== Staphylococcus aureus SAUSA300_0535 (Putative pyridoxal phosphate-dependent acyltransferase) [A0A0H2XJW8] ==

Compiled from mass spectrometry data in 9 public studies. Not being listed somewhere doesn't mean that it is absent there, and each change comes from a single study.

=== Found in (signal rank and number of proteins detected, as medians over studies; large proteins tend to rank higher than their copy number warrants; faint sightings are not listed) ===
- cultured cells  #210 of 1400 (7 studies, 63 to 340)

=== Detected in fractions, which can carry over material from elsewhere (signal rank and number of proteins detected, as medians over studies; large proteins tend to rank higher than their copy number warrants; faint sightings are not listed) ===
- cultured cells, culture medium  #360 of 1400 (1 study)

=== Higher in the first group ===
- secreted proteins (TCA-precipitated culture supernatant) of Staphylococcus aureus USA300 LAC grown in TSB for 15 h; xdrA mutant vs wild type, stationary phase (15 h): 2× (n=3)
- cells of Staphylococcus aureus USA300 LAC grown in TSB; 6 h vs 3 h of growth: 1.6× (n=4)
- cells of Staphylococcus aureus USA300 LAC grown in TSB; 16 h vs 3 h of growth: 2.9× (n=4)
- secreted proteins from Staphylococcus aureus USA300 LAC cultures grown in TSB; 16 h vs 3 h of growth: 3.3× (n=4)

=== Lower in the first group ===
- Staphylococcus aureus USA300 LAC wild-type cells grown in TSB; 500 µM 2,2-dipyridyl (6 h) vs untreated: 1.6× (n=3)
- Staphylococcus aureus USA300 JE2 cultures in BHI broth; cefazolin (16 µg/mL) vs untreated: 1.6× (n=3)

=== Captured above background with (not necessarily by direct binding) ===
- probe-labelled proteins enriched from live Staphylococcus aureus USA300 TnpdxS cells; PL11 probe enrichment vs DMSO: 9× (n=3)